# Arabidopsis thaliana ATRX – Protein CHROMATIN REMODELING 20

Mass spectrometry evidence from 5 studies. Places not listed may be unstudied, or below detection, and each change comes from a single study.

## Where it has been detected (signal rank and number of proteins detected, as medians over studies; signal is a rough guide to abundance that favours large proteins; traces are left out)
* seedling	no. 4000 of 5800 (1 study)

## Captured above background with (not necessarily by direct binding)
* TRB1-GFP pull-down vs EDS1-GFP background control [anti-GFP pull-downs from nuclei-enriched extracts of leaves of transgenic Arabidopsis thaliana plants]: quantified only in TRB1-GFP (n=3)
* TRB3-GFP pull-down vs EDS1-GFP background control [anti-GFP pull-downs from nuclei-enriched extracts of leaves of transgenic Arabidopsis thaliana plants]: quantified only in TRB3-GFP (n=3)
* nuclear TurboID-YFP-NLS vs wild type, both with 50 µM biotin for 3 h [streptavidin pull-downs from 5-day-old Arabidopsis thaliana seedlings]: 3× (n=3)
* PININ-TurboID vs TurboID-YFP control [streptavidin pull-downs from 10-day-old Arabidopsis thaliana seedlings]: 7.5× (n=3)
* SR45-TurboID vs TurboID-YFP control [streptavidin pull-downs from 10-day-old Arabidopsis thaliana seedlings]: 2.4× (n=3)
* CHR4 pull-down vs YFP alone [GFP-trap pull-downs from nuclei of Arabidopsis thaliana shoot tissue]: 25× (n=3)
* AP1 pull-down vs YFP alone [GFP-trap pull-downs from nuclei of Arabidopsis thaliana shoot tissue]: 35× (n=3)